Defensin, alpha, 30 (Defa30), Mus musculus [E9QPZ2]

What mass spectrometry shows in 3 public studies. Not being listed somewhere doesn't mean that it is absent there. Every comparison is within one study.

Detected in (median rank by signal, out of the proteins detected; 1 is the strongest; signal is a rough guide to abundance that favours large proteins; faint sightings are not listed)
feces (microbial community with Mus musculus) [#400 of 750 (1 study)]
ileum [#1600 of 6100 (1 study)]
small intestine epithelium [#1800 of 4900 (1 study)]